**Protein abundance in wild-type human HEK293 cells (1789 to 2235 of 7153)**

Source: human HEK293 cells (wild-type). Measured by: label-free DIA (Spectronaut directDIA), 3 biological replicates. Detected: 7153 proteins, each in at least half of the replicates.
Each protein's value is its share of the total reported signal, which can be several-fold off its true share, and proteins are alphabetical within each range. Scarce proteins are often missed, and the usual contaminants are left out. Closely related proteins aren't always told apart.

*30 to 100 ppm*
* AAMP – Angio-associated migratory cell protein
* AASS – Alpha-aminoadipic semialdehyde synthase, mitochondrial
* ABCD3 – ATP-binding cassette sub-family D member 3
* ABHD10 – Palmitoyl-protein thioesterase ABHD10, mitochondrial
* ABI2 – Abl interactor 2
* ACAA1 – 3-ketoacyl-CoA thiolase, peroxisomal
* ACACA – Acetyl-CoA carboxylase 1
* ACAD9 – Complex I assembly factor ACAD9, mitochondrial
* ACBD3 – Golgi resident protein GCP60
* ACSF3 – Malonate--CoA ligase ACSF3, mitochondrial
* ACTR3B – Actin-related protein 3B
* ACYP1 – Acylphosphatase-1
* ADD1 – Alpha-adducin
* ADH5 – Alcohol dehydrogenase class-3
* ADK – Adenosine kinase
* AFDN – Afadin
* AGL – Glycogen debranching enzyme
* AHCYL2 – Adenosylhomocysteinase 3
* AK1 – Adenylate kinase isoenzyme 1
* AK6 – Adenylate kinase isoenzyme 6
* AKAP8 – A-kinase anchor protein 8
* AKR1B1 – Aldo-keto reductase family 1 member B1
* AKR7A2 – Aflatoxin B1 aldehyde reductase member 2
* ALDH6A1 – Methylmalonate-semialdehyde/malonate-semialdehyde dehydrogenase [acylating], mitochondrial
* ALDOC – Fructose-bisphosphate aldolase C
* ALG5 – Dolichyl-phosphate beta-glucosyltransferase
* AMPD2 – AMP deaminase 2
* ANKHD1 – Ankyrin repeat and KH domain-containing protein 1
* APLP2 – Amyloid beta precursor like protein 2
* ARGLU1 – Arginine and glutamate-rich protein 1
* ARHGAP35 – Rho GTPase-activating protein 35
* ARID1A – AT-rich interactive domain-containing protein 1A
* ARID2 – AT-rich interactive domain-containing protein 2
* ARL8B – ADP-ribosylation factor-like protein 8B
* ARPC1A – Actin-related protein 2/3 complex subunit 1A
* ARPC3 – Actin-related protein 2/3 complex subunit 3
* ASB6 – Ankyrin repeat and SOCS box protein 6
* ASPH – Aspartyl/asparaginyl beta-hydroxylase
* ASPM – Abnormal spindle-like microcephaly-associated protein
* ATL2 – Atlastin-2
* ATP13A1 – Endoplasmic reticulum transmembrane helix translocase
* ATP5MJ – ATP synthase F(0) complex subunit j, mitochondrial
* ATP6V0C – V-type proton ATPase 16 kDa proteolipid subunit c
* ATP6V1F – V-type proton ATPase subunit F
* ATXN10 – Ataxin-10
* AUH – Methylglutaconyl-CoA hydratase, mitochondrial
* AUP1 – Lipid droplet-regulating VLDL assembly factor AUP1
* B2M – Beta-2-microglobulin
* B4GAT1 – Beta-1,4-glucuronyltransferase 1
* BACC1 – BPTF-associated chromatin complex component 1
* BAIAP2 – BAR/IMD domain-containing adapter protein 2
* BCL2L11 – Bcl-2-like protein 11
* BID – BH3-interacting domain death agonist
* BNIP1 – Vesicle transport protein SEC20
* BRD4 – Bromodomain-containing protein 4
* C8orf33 – UPF0488 protein C8orf33
* CAPNS1 – Calpain small subunit 1
* CARHSP1 – Calcium-regulated heat-stable protein 1
* CARS1 – Cysteine--tRNA ligase, cytoplasmic
* CARS2 – Probable cysteine--tRNA ligase, mitochondrial
* CASK – Peripheral plasma membrane protein CASK
* CC2D1A – Coiled-coil and C2 domain-containing protein 1A
* CCDC12 – Coiled-coil domain-containing protein 12
* CCDC6 – Coiled-coil domain-containing protein 6
* CCNK – Cyclin-K
* CDC123 – Translation initiation factor eIF2 assembly protein
* CDK4 – Cyclin-dependent kinase 4
* CDK5RAP3 – CDK5 regulatory subunit-associated protein 3
* CDKAL1 – Threonylcarbamoyladenosine tRNA methylthiotransferase
* CDKN2A – Cyclin-dependent kinase inhibitor 2A
* CEP170 – Centrosomal protein of 170 kDa
* CEP97 – Centrosomal protein of 97 kDa
* CHAF1A – Chromatin assembly factor 1 subunit A
* CHAF1B – Chromatin assembly factor 1 subunit B
* CHAMP1 – Chromosome alignment-maintaining phosphoprotein 1
* CHRAC1 – Chromatin accessibility complex protein 1
* CIAO1 – Probable cytosolic iron-sulfur protein assembly protein CIAO1
* CISD1 – CDGSH iron-sulfur domain-containing protein 1
* CISD2 – CDGSH iron-sulfur domain-containing protein 2
* CLCC1 – Chloride channel CLIC-like protein 1
* CLTB – Clathrin light chain B
* CNOT3 – CCR4-NOT transcription complex subunit 3
* COASY – Bifunctional coenzyme A synthase
* COPS5 – COP9 signalosome complex subunit 5
* COPS6 – COP9 signalosome complex subunit 6
* CORO1B – Coronin-1B
* COTL1 – Coactosin-like protein
* CPSF3 – Cleavage and polyadenylation specificity factor subunit 3
* CPSF7 – Cleavage and polyadenylation specificity factor subunit 7
* CREB1 – Cyclic AMP-responsive element-binding protein 1
* CRNKL1 – Crooked neck-like protein 1
* CSNK2A2 – Casein kinase II subunit alpha'
* CTNNB1 – Catenin beta-1
* CTR9 – RNA polymerase-associated protein CTR9 homolog
* CUL1 – Cullin-1
* DCAF7 – DDB1- and CUL4-associated factor 7
* DCK – Deoxycytidine kinase
* DCUN1D5 – DCN1-like protein 5
* DDAH2 – Putative hydrolase DDAH2
* DDI2 – Protein DDI1 homolog 2
* DDX10 – Probable ATP-dependent RNA helicase DDX10
* DDX19A – ATP-dependent RNA helicase DDX19A
* DDX20 – Probable ATP-dependent RNA helicase DDX20
* DDX49 – Probable ATP-dependent RNA helicase DDX49
* DDX52 – Probable ATP-dependent RNA helicase DDX52
* DHCR7 – 7-dehydrocholesterol reductase
* DHRS7 – Dehydrogenase/reductase SDR family member 7
* DHX36 – ATP-dependent DNA/RNA helicase DHX36
* DHX37 – Probable ATP-dependent RNA helicase DHX37
* DIDO1 – Death-inducer obliterator 1
* DIMT1 – Dimethyladenosine transferase
* DNAAF5 – Dynein axonemal assembly factor 5
* DNAJB7 – DnaJ homolog subfamily B member 7
* DNAJC19 – Mitochondrial import inner membrane translocase subunit TIM14
* DNPEP – Aspartyl aminopeptidase
* DPYSL3 – Dihydropyrimidinase-related protein 3
* DRAP1 – Dr1-associated corepressor
* DRG2 – Developmentally-regulated GTP-binding protein 2
* EFHD2 – EF-hand domain-containing protein D2
* EIF2A – Eukaryotic translation initiation factor 2A
* EIF2B3 – Translation initiation factor eIF2B subunit gamma
* EIF2B5 – Translation initiation factor eIF2B subunit epsilon
* EIF4G3 – Eukaryotic translation initiation factor 4 gamma 3
* EMC4 – ER membrane protein complex subunit 4
* EMC8 – ER membrane protein complex subunit 8
* ENY2 – Transcription and mRNA export factor ENY2
* EPB41 – Protein 4.1
* EPHA7 – Ephrin type-A receptor 7
* EPS15 – Epidermal growth factor receptor substrate 15
* EXD2 – Exonuclease 3'-5' domain-containing protein 2
* EXOSC5 – Exosome complex component RRP46
* F11R – Junctional adhesion molecule A
* FAHD2A – Oxaloacetate tautomerase FAHD2A, mitochondrial
* FAM136A – Protein FAM136A
* FAM210A – Protein FAM210A
* FAM91A1 – Protein FAM91A1
* FAR1 – Fatty acyl-CoA reductase 1
* FECH – Ferrochelatase, mitochondrial
* FKBP5 – Peptidyl-prolyl cis-trans isomerase FKBP5
* FKBP9 – Peptidyl-prolyl cis-trans isomerase FKBP9
* FLAD1 – FAD synthase
* FMR1 – Fragile X messenger ribonucleoprotein 1
* GABARAPL2 – Gamma-aminobutyric acid receptor-associated protein-like 2
* GATAD2A – Transcriptional repressor p66-alpha
* GCDH – Glutaryl-CoA dehydrogenase, mitochondrial
* GDI1 – Rab GDP dissociation inhibitor alpha
* GEMIN5 – Gem-associated protein 5
* GIGYF2 – GRB10-interacting GYF protein 2
* GIPC1 – PDZ domain-containing protein GIPC1
* GLDC – Glycine dehydrogenase (decarboxylating), mitochondrial
* GLG1 – Golgi apparatus protein 1
* GNG5 – Guanine nucleotide-binding protein G(I)/G(S)/G(O) subunit gamma-5
* GNL1 – Guanine nucleotide-binding protein-like 1
* GPATCH4 – G patch domain-containing protein 4
* GPD1L – Glycerol-3-phosphate dehydrogenase 1-like protein
* GPHN – Gephyrin
* GPKOW – G-patch domain and KOW motifs-containing protein
* GPR89A/GPR89B – Golgi pH regulator A
* GRAMD1A – Protein Aster-A
* GRHPR – Glyoxylate reductase/hydroxypyruvate reductase
* GRIPAP1 – GRIP1-associated protein 1
* GSS – Glutathione synthetase
* GSTK1 – Glutathione S-transferase kappa 1
* HACL1 – 2-hydroxyacyl-CoA lyase 1
* HAT1 – Histone acetyltransferase type B catalytic subunit
* HAX1 – HCLS1-associated protein X-1
* HCCS – Holocytochrome c-type synthase
* HEBP1 – Heme-binding protein 1
* HEXA – Beta-hexosaminidase subunit alpha
* HMGA2 – High mobility group protein HMGI-C
* HOOK1 – Protein Hook homolog 1
* HRAS – GTPase HRas
* HSDL2 – Hydroxysteroid dehydrogenase-like protein 2
* HSPA13 – Heat shock 70 kDa protein 13
* IBA57 – Iron-sulfur cluster assembly factor IBA57, mitochondrial
* IFT27 – Intraflagellar transport protein 27 homolog
* IKBIP – Inhibitor of nuclear factor kappa-B kinase-interacting protein
* ILKAP – Integrin-linked kinase-associated serine/threonine phosphatase 2C
* ILVBL – 2-hydroxyacyl-CoA lyase 2
* IMPA1 – Inositol monophosphatase 1
* INCENP – Inner centromere protein
* ISY1 – Pre-mRNA-splicing factor ISY1 homolog
* ITPR3 – Inositol 1,4,5-trisphosphate-gated calcium channel ITPR3
* KIF11 – Kinesin-like protein KIF11
* KLC2 – Kinesin light chain 2
* LAMB1 – Laminin subunit beta-1
* LAMC1 – Laminin subunit gamma-1
* LAMTOR4 – Ragulator complex protein LAMTOR4
* LARS2 – Leucine--tRNA ligase, mitochondrial
* LAS1L – Ribosomal biogenesis protein LAS1L
* LCLAT1 – Lysocardiolipin acyltransferase 1
* LEMD2 – LEM domain-containing protein 2
* LGALS3 – Galectin-3
* LIPA – Lysosomal acid lipase/cholesteryl ester hydrolase
* LLGL1 – Lethal(2) giant larvae protein homolog 1
* LLPH – Protein LLP homolog
* LNPK – Endoplasmic reticulum junction formation protein lunapark
* LPCAT1 – Lysophosphatidylcholine acyltransferase 1
* LRRC40 – Leucine-rich repeat-containing protein 40
* LRRFIP1 – Leucine-rich repeat flightless-interacting protein 1
* LSM12 – Protein LSM12
* LSM2 – U6 snRNA-associated Sm-like protein LSm2
* LSM7 – U6 snRNA-associated Sm-like protein LSm7
* LSS – Lanosterol synthase
* LYRM7 – Complex III assembly factor LYRM7
* MACROD1 – ADP-ribose glycohydrolase MACROD1
* MACROH2A2 – Core histone macro-H2A.2
* MAGT1 – Dolichyl-diphosphooligosaccharide--protein glycosyltransferase subunit MAGT1
* MAN2B1 – Lysosomal alpha-mannosidase
* MAPK3 – Mitogen-activated protein kinase 3
* MAZ – Myc-associated zinc finger protein
* MEAF6 – Chromatin modification-related protein MEAF6
* METAP2 – Methionine aminopeptidase 2
* MFAP1 – Microfibrillar-associated protein 1
* MGME1 – Mitochondrial genome maintenance exonuclease 1
* MIA3 – Transport and Golgi organization protein 1 homolog
* MID1 – E3 ubiquitin-protein ligase Midline-1
* MINPP1 – Multiple inositol polyphosphate phosphatase 1
* MIX23 – Protein MIX23
* MMTAG2 – Multiple myeloma tumor-associated protein 2
* MOB1B – MOB kinase activator 1B
* MORF4L2 – Mortality factor 4-like protein 2
* MOV10 – Helicase MOV-10
* MPG – DNA-3-methyladenine glycosylase
* MPHOSPH10 – U3 small nucleolar ribonucleoprotein protein MPP10
* MPZL1 – Myelin protein zero-like protein 1
* MRI1 – Methylthioribose-1-phosphate isomerase
* MRPL16 – Large ribosomal subunit protein uL16m
* MRPL22 – Large ribosomal subunit protein uL22m
* MRPL3 – Large ribosomal subunit protein uL3m
* MRPL47 – Large ribosomal subunit protein uL29m
* MRPL54 – Large ribosomal subunit protein mL54
* MRPL55 – Large ribosomal subunit protein mL55
* MT-ATP6 – ATP synthase F(0) complex subunit a
* MTAP – S-methyl-5'-thioadenosine phosphorylase
* MXRA7 – Matrix-remodeling-associated protein 7
* MYO18A – Unconventional myosin-XVIIIa
* MYO1C – Unconventional myosin-Ic
* NAA25 – N-alpha-acetyltransferase 25, NatB auxiliary subunit
* NAA50 – N-alpha-acetyltransferase 50
* NAE1 – NEDD8-activating enzyme E1 regulatory subunit
* NCAPH – Condensin complex subunit 2
* NCBP2 – Nuclear cap-binding protein subunit 2
* NCBP3 – Nuclear cap-binding protein subunit 3
* NCKAP1 – Nck-associated protein 1
* NCOA5 – Nuclear receptor coactivator 5
* NDC1 – Nucleoporin NDC1
* NDUFA12 – NADH dehydrogenase [ubiquinone] 1 alpha subcomplex subunit 12
* NDUFB1 – NADH dehydrogenase [ubiquinone] 1 beta subcomplex subunit 1
* NDUFS5 – NADH dehydrogenase [ubiquinone] iron-sulfur protein 5
* NDUFS6 – NADH dehydrogenase [ubiquinone] iron-sulfur protein 6, mitochondrial
* NEU1 – Sialidase-1
* NHLRC2 – NHL repeat-containing protein 2
* NIF3L1 – NIF3-like protein 1
* NIPSNAP3A – Protein NipSnap homolog 3A
* NLN – Neurolysin, mitochondrial
* NOB1 – RNA-binding protein NOB1
* NOL7 – U3 small nucleolar RNA-associated protein NOL7
* NOL9 – Polynucleotide 5'-hydroxyl-kinase NOL9
* NOP14 – Nucleolar protein 14
* NOSIP – Nitric oxide synthase-interacting protein
* NPC1 – NPC intracellular cholesterol transporter 1
* NRDC – Nardilysin
* NRM – Nurim
* NUDCD2 – NudC domain-containing protein 2
* NUFIP2 – FMR1-interacting protein NUFIP2
* NUP35 – Nucleoporin NUP35
* NUP37 – Nucleoporin Nup37
* NUP85 – Nuclear pore complex protein Nup85
* NXF1 – Nuclear RNA export factor 1
* OGDH – 2-oxoglutarate dehydrogenase complex component E1
* OSBPL8 – Oxysterol-binding protein-related protein 8
* OXA1L – Mitochondrial inner membrane protein OXA1L
* OXCT1 – Succinyl-CoA:3-ketoacid coenzyme A transferase 1, mitochondrial
* P3H1 – Prolyl 3-hydroxylase 1
* P4HA2 – Prolyl 4-hydroxylase subunit alpha-2
* PAFAH1B1 – Platelet-activating factor acetylhydrolase IB subunit beta
* PAM16 – Mitochondrial import inner membrane translocase subunit TIM16
* PARN – Poly(A)-specific ribonuclease PARN
* PBDC1 – Protein PBDC1
* PBK – Lymphokine-activated killer T-cell-originated protein kinase
* PDCD10 – Programmed cell death protein 10
* PDCD2L – Programmed cell death protein 2-like
* PDLIM5 – PDZ and LIM domain protein 5
* PDS5B – Sister chromatid cohesion protein PDS5 homolog B
* PEF1 – Peflin
* PFDN4 – Prefoldin subunit 4
* PFKM – ATP-dependent 6-phosphofructokinase, muscle type
* PFN2 – Profilin-2
* PGM2 – Phosphopentomutase
* PGM3 – Phosphoacetylglucosamine mutase
* PGP – Glycerol-3-phosphate phosphatase
* PHF6 – PHD finger protein 6
* PHF8 – Histone lysine demethylase PHF8
* PHIP – PH-interacting protein
* PHPT1 – 14 kDa phosphohistidine phosphatase
* PIGS – GPI-anchor transamidase component PIGS
* PKN1 – Serine/threonine-protein kinase N1
* PLEKHF1 – Pleckstrin homology domain-containing family F member 1
* PLXNB2 – Plexin-B2
* PMM2 – Phosphomannomutase 2
* POGZ – Pogo transposable element with ZNF domain
* POLA1 – DNA polymerase alpha catalytic subunit
* POLR1D – DNA-directed RNA polymerases I and III subunit RPAC2
* POLR2D – DNA-directed RNA polymerase II subunit RPB4
* PPIH – Peptidyl-prolyl cis-trans isomerase H
* PPIL3 – Peptidyl-prolyl cis-trans isomerase-like 3
* PPIL4 – Peptidyl-prolyl cis-trans isomerase-like 4
* PPME1 – Protein phosphatase methylesterase 1
* PPP1R12A – Protein phosphatase 1 regulatory subunit 12A
* PPP1R14B – Protein phosphatase 1 regulatory subunit 14B
* PPP1R7 – Protein phosphatase 1 regulatory subunit 7
* PPP2R5C – Serine/threonine-protein phosphatase 2A 56 kDa regulatory subunit gamma isoform
* PPP2R5D – Serine/threonine-protein phosphatase 2A 56 kDa regulatory subunit delta isoform
* PPP4C – Serine/threonine-protein phosphatase 4 catalytic subunit
* PRAF2 – PRA1 family protein 2
* PRCP – Lysosomal Pro-X carboxypeptidase
* PRKACB – cAMP-dependent protein kinase catalytic subunit beta
* PRKAR1A – cAMP-dependent protein kinase type I-alpha regulatory subunit
* PRPSAP1 – Phosphoribosyl pyrophosphate synthase-associated protein 1
* PRPSAP2 – Phosphoribosyl pyrophosphate synthase-associated protein 2
* PRRC1 – Protein PRRC1
* PSMD10 – 26S proteasome non-ATPase regulatory subunit 10
* PSMD9 – 26S proteasome non-ATPase regulatory subunit 9
* PSME2 – Proteasome activator complex subunit 2
* PSMG1 – Proteasome assembly chaperone 1
* PSPH – Phosphoserine phosphatase
* PTPA – Serine/threonine-protein phosphatase 2A activator
* PTPN1 – Tyrosine-protein phosphatase non-receptor type 1
* PTPN9 – Tyrosine-protein phosphatase non-receptor type 9
* PTRH2 – Peptidyl-tRNA hydrolase 2, mitochondrial
* PUM3 – Pumilio homolog 3
* PUS1 – Pseudouridylate synthase 1 homolog
* PYCR2 – Pyrroline-5-carboxylate reductase 2
* RAB10 – Ras-related protein Rab-10
* RAB23 – Ras-related protein Rab-23
* RAB35 – Ras-related protein Rab-35
* RAB8B – Ras-related protein Rab-8B
* RAE1 – mRNA export factor RAE1
* RBM6 – RNA-binding protein 6
* RBMX2 – RNA-binding motif protein, X-linked 2
* RCL1 – RNA 3'-terminal phosphate cyclase-like protein
* RDH13 – Retinol dehydrogenase 13
* RER1 – Protein RER1
* RETREG3 – Reticulophagy regulator 3
* REXO2 – Oligoribonuclease, mitochondrial
* RFC3 – Replication factor C subunit 3
* RFC5 – Replication factor C subunit 5
* RHOG – Rho-related GTP-binding protein RhoG
* RHOT2 – Mitochondrial Rho GTPase 2
* RMDN3 – Regulator of microtubule dynamics protein 3
* RRP36 – Ribosomal RNA processing protein 36 homolog
* RRP7A – Ribosomal RNA-processing protein 7 homolog A
* RRP9 – U3 small nucleolar RNA-interacting protein 2
* RSU1 – Ras suppressor protein 1
* SBDS – Ribosome maturation protein SBDS
* SCAMP1 – Secretory carrier-associated membrane protein 1
* SCRN2 – Secernin-2
* SDCBP – Syntenin-1
* SDF4 – 45 kDa calcium-binding protein
* SEC23A – Protein transport protein Sec23A
* SEPHS1 – Selenide, water dikinase 1
* SERPINB6 – Serpin B6
* SERPINB8 – Serpin B8
* SF3B5 – Splicing factor 3B subunit 5
* SH3GLB1 – Endophilin-B1
* SKIC2 – Superkiller complex protein 2
* SLC17A5 – Sialin
* SLC35B2 – Adenosine 3'-phospho 5'-phosphosulfate transporter 1
* SLIT2 – Slit homolog 2 protein
* SMARCC2 – SWI/SNF complex subunit SMARCC2
* SMARCD2 – SWI/SNF-related matrix-associated actin-dependent regulator of chromatin subfamily D member 2
* SMARCE1 – SWI/SNF-related matrix-associated actin-dependent regulator of chromatin subfamily E member 1
* SMS – Spermine synthase
* SNTB2 – Beta-2-syntrophin
* SNX12 – Sorting nexin-12
* SPC24 – Kinetochore protein Spc24
* SPCS3 – Signal peptidase complex subunit 3
* SPEN – Msx2-interacting protein
* SRP72 – Signal recognition particle subunit SRP72
* SRSF5 – Serine/arginine-rich splicing factor 5
* STAG2 – Cohesin subunit SA-2
* STAM – Signal transducing adapter molecule 1
* STAT1 – Signal transducer and activator of transcription 1-alpha/beta
* STK24 – Serine/threonine-protein kinase 24
* STRN – Striatin
* SUN2 – SUN domain-containing protein 2
* SUPT5H – Transcription elongation factor SPT5
* SURF4 – Surfeit locus protein 4
* SYMPK – Symplekin
* SYNE2 – Nesprin-2
* TBC1D8B – TBC1 domain family member 8B
* TBCD – Tubulin-specific chaperone D
* TFIP11 – Tuftelin-interacting protein 11
* THOC5 – THO complex subunit 5
* THOC7 – THO complex subunit 7
* TIMM17B – Mitochondrial import inner membrane translocase subunit Tim17-B
* TJP1 – Tight junction protein 1
* TLE1 – Transducin-like enhancer protein 1
* TM9SF2 – Transmembrane 9 superfamily member 2
* TM9SF4 – Transmembrane 9 superfamily member 4
* TMA7B/TMA7 – Translation machinery-associated protein 7B
* TMEM11 – Transmembrane protein 11, mitochondrial
* TMEM160 – Transmembrane protein 160
* TMEM214 – Transmembrane protein 214
* TMEM256 – Transmembrane protein 256
* TMEM30A – Cell cycle control protein 50A
* TMEM65 – Transmembrane protein 65
* TMOD2 – Tropomodulin-2
* TMTC3 – Protein O-mannosyl-transferase TMTC3
* TP53BP1 – TP53-binding protein 1
* TP53BP2 – Apoptosis-stimulating of p53 protein 2
* TRIP12 – E3 ubiquitin-protein ligase TRIP12
* TRUB1 – Pseudouridylate synthase TRUB1
* TSG101 – Tumor susceptibility gene 101 protein
* TSR1 – Pre-rRNA-processing protein TSR1 homolog
* TTC19 – Tetratricopeptide repeat protein 19, mitochondrial
* TTN – Titin
* TUBA3C/TUBA3D – Tubulin alpha-3C chain
* TXLNA – Alpha-taxilin
* TXLNG – Gamma-taxilin
* UBA3 – NEDD8-activating enzyme E1 catalytic subunit
* UBE2T – Ubiquitin-conjugating enzyme E2 T
* UBQLN1 – Ubiquilin-1
* UBXN4 – UBX domain-containing protein 4
* UFD1 – Ubiquitin recognition factor in ER-associated degradation protein 1
* UGP2 – UTP--glucose-1-phosphate uridylyltransferase
* UMPS – Uridine 5'-monophosphate synthase
* UNG – Uracil-DNA glycosylase
* USP10 – Ubiquitin carboxyl-terminal hydrolase 10
* USP11 – Ubiquitin carboxyl-terminal hydrolase 11
* UTP6 – U3 small nucleolar RNA-associated protein 6 homolog
* VPS13A – Intermembrane lipid transfer protein VPS13A
* VPS4A – Vacuolar protein sorting-associated protein 4A
* WBP2 – WW domain-binding protein 2
* WDR3 – WD repeat-containing protein 3
* WDR46 – WD repeat-containing protein 46
* WRNIP1 – ATPase WRNIP1
* XPNPEP3 – Xaa-Pro aminopeptidase 3
* XPOT – Exportin-T
* ZC3H14 – Zinc finger CCCH domain-containing protein 14
* ZC3HAV1 – Zinc finger CCCH-type antiviral protein 1
* ZCCHC8 – Zinc finger CCHC domain-containing protein 8
* ZNF451 – E3 SUMO-protein ligase ZNF451
* ZNF512 – Zinc finger protein 512
* ZNF598 – E3 ubiquitin-protein ligase ZNF598
* ZW10 – Centromere/kinetochore protein zw10 homolog